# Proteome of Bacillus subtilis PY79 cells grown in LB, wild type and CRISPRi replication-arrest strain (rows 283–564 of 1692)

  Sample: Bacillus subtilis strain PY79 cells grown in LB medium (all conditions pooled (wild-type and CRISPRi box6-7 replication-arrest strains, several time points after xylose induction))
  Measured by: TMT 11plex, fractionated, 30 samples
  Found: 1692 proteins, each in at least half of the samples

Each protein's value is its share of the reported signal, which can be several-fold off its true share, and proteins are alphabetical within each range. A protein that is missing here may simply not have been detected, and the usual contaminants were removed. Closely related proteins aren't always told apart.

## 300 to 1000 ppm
accA (Acetyl-coenzyme A carboxylase carboxyl transferase subunit alpha) [O34847]; acoB (Acetoin:2,6-dichlorophenolindophenol oxidoreductase subunit beta) [O34591]; acoC (Dihydrolipoyllysine-residue acetyltransferase component of acetoin cleaving system) [O31550]; addA (ATP-dependent helicase/nuclease subunit A) [P23478]; alr1 (Alanine racemase 1) [P10725]; argS (Arginine--tRNA ligase) [P46906]; aroC (Chorismate synthase) [P31104]; aspB (Aspartate aminotransferase) [P53001]; atpC (ATP synthase epsilon chain) [P37812]; bacD (Alanine--anticapsin ligase) [P39641]; bdr (Bacilliredoxin reductase Bdr) [P50736]; bfmBAA (2-oxoisovalerate dehydrogenase subunit alpha) [P37940]; bglH (Aryl-phospho-beta-D-glucosidase BglH) [P40740]; bshA (N-acetyl-alpha-D-glucosaminyl L-malate synthase) [P42982]; buk (Probable butyrate kinase) [P54532]; cgoX (Coproporphyrinogen III oxidase) [P32397]; cheA (Chemotaxis protein CheA) [P29072]; cheY (Chemotaxis protein CheY) [P24072]; cmk (Cytidylate kinase) [A3F447]; coaBC (Coenzyme A biosynthesis bifunctional protein CoaBC) [O35033]; cshB (DEAD-box ATP-dependent RNA helicase CshB) [P54475]; cysC (Probable adenylyl-sulfate kinase) [O34577]; cysS (Cysteine--tRNA ligase) [Q06752].
dapA (4-hydroxy-tetrahydrodipicolinate synthase) [Q04796]; dapB (4-hydroxy-tetrahydrodipicolinate reductase) [P42976]; dapG (Aspartokinase 1) [Q04795]; dapX (Probable N-acetyl-LL-diaminopimelate aminotransferase) [P16524]; darA (Cyclic di-AMP receptor A) [P37538]; dat (D-alanine aminotransferase) [O07597]; defA (Peptide deformylase 1) [P94462]; defB (Peptide deformylase 2) [Q45495]; degU (Transcriptional regulatory protein DegU) [P13800]; deoC (Deoxyribose-phosphate aldolase) [P39121]; der (GTPase Der) [P50743]; dhbC (Isochorismate synthase DhbC) [P45744]; dhbF (Dimodular nonribosomal peptide synthase) [P45745]; dltA (D-alanine--D-alanyl carrier protein ligase) [P39581]; dnaA (Chromosomal replication initiator protein DnaA) [P05648]; dnaJ (Chaperone protein DnaJ) [P17631]; dnaN (Beta sliding clamp) [P05649]; dxs (1-deoxy-D-xylulose-5-phosphate synthase) [P54523]; ecsA (ABC-type transporter ATP-binding protein EcsA) [P55339]; efeM (Iron uptake system component EfeM) [P39596]; engB (Probable GTP-binding protein EngB) [P38424]; eno (Enolase) [P37869]; etfA (Electron transfer flavoprotein subunit alpha) [P94551].
fabF (3-oxoacyl-[acyl-carrier-protein] synthase 2) [O34340]; fabHB (Beta-ketoacyl-[acyl-carrier-protein] synthase III 2) [O07600]; flhA (Flagellar biosynthesis protein FlhA) [P35620]; fliD (Flagellar hook-associated protein 2) [P39738]; fliG (Flagellar motor switch protein FliG) [P23448]; fliM (Flagellar motor switch protein FliM) [P23453]; fliY (Flagellar motor switch phosphatase FliY) [P24073]; floT (Flotillin-like protein FloT) [O32076]; fmt (Methionyl-tRNA formyltransferase) [P94463]; folB (Dihydroneopterin aldolase) [P28823]; ftsE (Cell division ATP-binding protein FtsE) [O34814]; galM (Aldose 1-epimerase) [P39840]; galT (Galactose-1-phosphate uridylyltransferase) [P39575]; gapB (Glyceraldehyde-3-phosphate dehydrogenase 2) [O34425]; gcvPA (Probable glycine dehydrogenase (decarboxylating) subunit 1) [P54376]; glcF (Probable glycolate oxidase iron-sulfur subunit) [P94534]; gltB (Glutamate synthase [NADPH] small chain) [O34399]; gltX (Glutamate--tRNA ligase) [P22250]; glyS (Glycine--tRNA ligase beta subunit) [P54381]; gmuD (6-phospho-beta-glucosidase GmuD) [O05508]; gntZ (6-phosphogluconate dehydrogenase, NAD(+)-dependent, decarboxylating) [P12013]; hemC (Porphobilinogen deaminase) [P16616]; hflX (GTPase HflX) [P94478].
hprT (Hypoxanthine-guanine phosphoribosyltransferase) [P37472]; hslO (33 kDa chaperonin) [P37565]; htpG (Chaperone protein HtpG) [P46208]; htrB (Serine protease Do-like HtrB) [Q9R9I1]; ilvA (L-threonine dehydratase biosynthetic IlvA) [P37946]; ilvC (Ketol-acid reductoisomerase (NADP(+))) [P37253]; ilvH (Acetolactate synthase small subunit) [P37252]; iolD (3D-(3,5/4)-trihydroxycyclohexane-1,2-dione hydrolase) [P42415]; iolW (scyllo-inositol 2-dehydrogenase (NADP(+)) IolW) [O32223]; kduI (4-deoxy-L-threo-5-hexosulose-uronate ketol-isomerase) [P50843]; ktrC (Ktr system potassium uptake protein C) [P39760]; lepA (Elongation factor 4) [P37949]; licB (Lichenan-specific phosphotransferase enzyme IIB component) [P46318]; lipM (Octanoyltransferase LipM) [P54511]; lplJ (Lipoate-protein ligase LplJ) [O07608]; manA (Mannose-6-phosphate isomerase ManA) [O31646]; mcpA (Methyl-accepting chemotaxis protein McpA) [P39214]; mcpB (Methyl-accepting chemotaxis protein McpB) [P39215]; metE (5-methyltetrahydropteroyltriglutamate--homocysteine methyltransferase) [P80877]; metI (Cystathionine gamma-synthase/O-acetylhomoserine (thiol)-lyase) [O31631]; mfd (Transcription-repair-coupling factor) [P37474]; mleA (NAD-dependent malic enzyme 1) [P54572]; mnmE (tRNA modification GTPase MnmE) [P25811].
mntB (Manganese transport system ATP-binding protein MntB) [O34338]; mntC (Manganese transport system membrane protein MntC) [O35024]; moeA (Molybdopterin molybdenumtransferase) [O31703]; mtlD (Mannitol-1-phosphate 5-dehydrogenase) [P42957]; mtnN (5'-methylthioadenosine/S-adenosylhomocysteine nucleosidase) [O32028]; murAA (UDP-N-acetylglucosamine 1-carboxyvinyltransferase 1) [P70965]; murAB (UDP-N-acetylglucosamine 1-carboxyvinyltransferase 2) [P19670]; murC (UDP-N-acetylmuramate--L-alanine ligase) [P40778]; murD (UDP-N-acetylmuramoylalanine--D-glutamate ligase) [Q03522]; murF (UDP-N-acetylmuramoyl-tripeptide--D-alanyl-D-alanine ligase) [P96613]; mutSB (Putative endonuclease MutS2) [P94545]; nadK2 (NAD kinase 2) [O34934]; noc (Nucleoid occlusion protein) [P37524]; nrdR (Transcriptional repressor NrdR) [Q45549]; nupC (Nucleoside permease NupC) [P39141]; obg (GTPase Obg) [P20964]; panB (3-methyl-2-oxobutanoate hydroxymethyltransferase) [A3F319]; panC (Pantothenate synthetase) [P52998]; parC (DNA topoisomerase 4 subunit A) [Q45066]; pbpC (Penicillin-binding protein 3) [P42971]; pcrA (ATP-dependent DNA helicase PcrA) [O34580]; pdp (Pyrimidine-nucleoside phosphorylase) [P39142]; pepA (Probable cytosol aminopeptidase) [O32106].
pepF (Oligopeptidase PepF) [O31605]; pepT (Peptidase T) [P55179]; pgi (Glucose-6-phosphate isomerase) [P80860]; pgl (6-phosphogluconolactonase) [O34499]; pheT (Phenylalanine--tRNA ligase beta subunit) [P17922]; plsC (1-acyl-sn-glycerol-3-phosphate acyltransferase) [O07584]; pncA (Uncharacterized isochorismatase family protein PncA) [O32091]; polA (DNA polymerase I) [O34996]; polC (DNA polymerase III PolC-type) [P13267]; polX (DNA polymerase/3'-5' exonuclease PolX) [P94544]; ponA (Penicillin-binding protein 1A/1B) [P39793]; ppaC (Manganese-dependent inorganic pyrophosphatase) [P37487]; prfB (Peptide chain release factor 2) [P28367]; proA (Gamma-glutamyl phosphate reductase) [P39821]; proB (Glutamate 5-kinase 1) [P39820]; proS (Proline--tRNA ligase) [O31755]; purH (Bifunctional purine biosynthesis protein PurH) [P12048]; purL (Phosphoribosylformylglycinamidine synthase subunit PurL) [P12042]; pyrB (Aspartate carbamoyltransferase catalytic subunit) [P05654]; pyrC (Dihydroorotase) [P25995]; pyrF (Orotidine 5'-phosphate decarboxylase) [P25971]; pyrK (Dihydroorotate dehydrogenase B (NAD(+)), electron transfer subunit) [P25983]; pyrR (Bifunctional protein PyrR) [P39765].
qoxB (Quinol oxidase subunit 1) [P34956]; queA (S-adenosylmethionine:tRNA ribosyltransferase-isomerase) [O32054]; rapB (Response regulator aspartate phosphatase B) [P70962]; rbfA (Ribosome-binding factor A) [P32731]; recN (DNA repair protein RecN) [P17894]; relA (GTP pyrophosphokinase) [O54408]; resD (Transcriptional regulatory protein ResD) [P35163]; ribBA (Riboflavin biosynthesis protein RibBA) [P17620]; rimM (Ribosome maturation factor RimM) [O31740]; rlmN (Probable dual-specificity RNA methyltransferase RlmN) [O34617]; rnc (Ribonuclease 3) [P51833]; rocF (Arginase) [P39138]; rplP (Large ribosomal subunit protein uL16) [P14577]; rpsG (Small ribosomal subunit protein uS7) [P21469]; rpsH (Small ribosomal subunit protein uS8) [P12879]; rpsL (Small ribosomal subunit protein uS12) [P21472]; rqcH (Rqc2 homolog RqcH) [O34693]; rqcP (RQC P-site tRNA stabilizing factor) [P37557]; rsbRB (RsbT co-antagonist protein RsbRB) [O34860]; rsfS (Ribosomal silencing factor RsfS) [P54457]; rsmA (Ribosomal RNA small subunit methyltransferase A) [P37468]; rsmH (Ribosomal RNA small subunit methyltransferase H) [Q07876]; salA (Iron-sulfur cluster carrier protein) [P50863].
sat (Sulfate adenylyltransferase) [O34764]; sdaAA (Probable L-serine dehydratase, alpha chain) [O34607]; secDF (Protein translocase subunit SecDF) [O32047]; secY (Protein translocase subunit SecY) [P16336]; sepF (Cell division protein SepF) [O31728]; sftA (DNA translocase SftA) [C0SP86]; sigD (RNA polymerase sigma-D factor) [P10726]; smc (Chromosome partition protein Smc) [P51834]; spo0A (Stage 0 sporulation protein A) [P06534]; spo0J (Stage 0 sporulation protein J) [P26497]; ssbA (Single-stranded DNA-binding protein A) [P37455]; swrC (Swarming motility protein SwrC) [O31501]; tagD (Glycerol-3-phosphate cytidylyltransferase) [P27623]; tagF (Teichoic acid poly(glycerol phosphate) polymerase) [P13485]; tagH (Teichoic acids export ATP-binding protein TagH) [P42954]; tagT (Polyisoprenyl-teichoic acid--peptidoglycan teichoic acid transferase TagT) [Q7WY78]; tagU (Polyisoprenyl-teichoic acid--peptidoglycan teichoic acid transferase TagU) [Q02115]; tal (Transaldolase) [P19669]; tcdA (tRNA threonylcarbamoyladenosine dehydratase) [O32037]; tdh (L-threonine 3-dehydrogenase) [O31776]; tgt (Queuine tRNA-ribosyltransferase) [O32053]; thrC (Threonine synthase) [P04990]; topA (DNA topoisomerase 1) [P39814].
trhO (tRNA uridine(34) hydroxylase) [O31457]; trpS (Tryptophan--tRNA ligase) [P21656]; trxB (Thioredoxin reductase) [P80880]; tyrS1 (Tyrosine--tRNA ligase 1) [P22326]; udk (Uridine kinase) [O32033]; wapI (Immunity protein WapI) [Q07836]; xpt (Xanthine phosphoribosyltransferase) [P42085]; xylB (Xylulose kinase) [P39211]; ychF (Ribosome-binding ATPase YchF) [P37518]; ydiO (Type II methyltransferase M1.BsuMI) [O34939]; ydiP (Type II methyltransferase M2.BsuMI) [O34680]; ydiR (Type II restriction enzyme BsuMI component YdiR) [O35025]; yeeB (Putative ATP-dependent helicase YeeB) [O34469]; yerH (Uncharacterized lipoprotein YerH) [O34629]; yfhB (Uncharacterized isomerase YfhB) [O31570]; yfkM (General stress protein 18) [P80876]; yfkO (Putative NAD(P)H nitroreductase YfkO) [O34475]; yflK (Uncharacterized protein YflK) [O34542]; yfmJ (Putative NADP-dependent oxidoreductase YfmJ) [O34812]; yfmM (Uncharacterized ABC transporter ATP-binding protein YfmM) [O34512]; yfmR (Uncharacterized ABC transporter ATP-binding protein YfmR) [O06476]; ygaF (Peroxiredoxin Bcp) [Q796Y8]; yhcX (Probable hydrolase YhcX) [P54608].
yhdL (Probable anti-sigma-M factor YhdL) [O07581]; yhfQ (Putative ABC transporter substrate-binding lipoprotein YhfQ) [C0SP94]; yhxA (Uncharacterized aminotransferase YhxA) [P33189]; yjdA (Uncharacterized oxidoreductase YjdA) [O31642]; ykaA (UPF0111 protein YkaA) [O34454]; ykhA (Uncharacterized acyl-CoA thioester hydrolase YkhA) [P49851]; ykoM (Uncharacterized HTH-type transcriptional regulator YkoM) [O34949]; ylbP (Uncharacterized N-acetyltransferase YlbP) [O34468]; ylmE (Pyridoxal phosphate homeostasis protein) [O31727]; yloV (Protein YloV) [O34751]; ymaB (Protein YmaB) [P50619]; ymdB (2',3'-cyclic-nucleotide 2'-phosphodiesterase) [O31775]; ymfH (Uncharacterized zinc protease YmfH) [O31766]; ynbB (Uncharacterized protein YnbB) [P94479]; yneT (Uncharacterized protein YneT) [Q45065]; yojF (Uncharacterized protein YojF) [O31858]; ypgR (Uncharacterized protein YpgR) [P54169]; ypwA (Carboxypeptidase 1) [P50848]; yqeH (Uncharacterized protein YqeH) [P54453]; yqhL (Uncharacterized protein YqhL) [P54510]; yqhY (Uncharacterized protein YqhY) [P54519]; yqkF (Uncharacterized oxidoreductase YqkF) [P54569]; yraA (Putative cysteine protease YraA) [O06006].
yrbE (Uncharacterized oxidoreductase YrbE) [O05389]; ysdC (Putative aminopeptidase YsdC) [P94521]; ytcI (Uncharacterized acyl--CoA ligase YtcI) [C0SPB0]; ytfP (Uncharacterized protein YtfP) [Q795R8]; ytjP (Putative dipeptidase YtjP) [O34944]; ytoP (Putative aminopeptidase YtoP) [O34924]; ytoQ (Uncharacterized protein YtoQ) [O34305]; ytpQ (UPF0354 protein YtpQ) [O34496]; yuaE (Uncharacterized protein YuaE) [O32078]; yueD (Benzil reductase ((S)-benzoin forming)) [O32099]; yusV (Probable siderophore transport system ATP-binding protein YusV) [O32188]; yutJ (NADH dehydrogenase-like protein YutJ) [O32117]; yuxK (Uncharacterized protein YuxK) [P40761]; yvcJ (Nucleotide-binding protein YvcJ) [O06973]; yvyD (Ribosome hibernation promotion factor) [P28368]; ywbD (Putative ribosomal RNA large subunit methyltransferase YwbD) [P39587]; ywfO (Uncharacterized protein YwfO) [P39651]; ywhD (Uncharacterized protein YwhD) [P70996]; ywjA (Uncharacterized ABC transporter ATP-binding protein YwjA) [P45861]; ywkD (Uncharacterized protein YwkD) [P45871]; ywlE (Protein-arginine-phosphatase) [P39155]; yxaI (Uncharacterized protein YxaI) [P42108]; yxiE (Universal stress protein YxiE) [P42297].
yxjH (Uncharacterized protein YxjH) [P42319]; yydD (Uncharacterized protein YydD) [Q45598]; zosA (Zinc-transporting ATPase) [O31688].

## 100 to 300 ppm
acuB (Acetoin utilization protein AcuB) [P39066]; aroB (3-dehydroquinate synthase) [P31102]; cheR (Methyl-accepting chemotaxis protein methyltransferase) [A3F3D5]; dagK (Diacylglycerol kinase) [O31502]; dhbA (2,3-dihydro-2,3-dihydroxybenzoate dehydrogenase) [P39071]; fbp (Fructose-1,6-bisphosphatase class 3) [Q45597]; fruA (PTS system fructose-specific EIIABC component) [P71012]; hisC (Histidinol-phosphate aminotransferase) [P17731].
hmoB (Heme-degrading monooxygenase HmoB) [P38049]; iscS1 (Putative cysteine desulfurase IscS 1) [O34599]; katE (Catalase-2) [P42234]; mgsA (Methylglyoxal synthase) [P42980]; minD (Septum site-determining protein MinD) [Q01464]; mutL (DNA mismatch repair protein MutL) [P49850]; patB (Cystathionine beta-lyase PatB) [Q08432]; phoH (PhoH-like protein) [P46343].
ppsB (Plipastatin synthase subunit B) [P39846]; upp (Uracil phosphoribosyltransferase) [P39149]; uvrC (UvrABC system protein C) [P14951]; xkdK (Phage-like element PBSX protein XkdK) [P54331]; yaaT (Stage 0 sporulation protein YaaT) [P37541]; yfmL (Probable ATP-dependent RNA helicase YfmL) [O34750]; ylbA (Uncharacterized protein YlbA) [O34743]; yqfL (Putative pyruvate, phosphate dikinase regulatory protein) [P54470].
yqfO (GTP cyclohydrolase 1 type 2 homolog) [P54472]; yvlB (Uncharacterized protein YvlB) [O34628].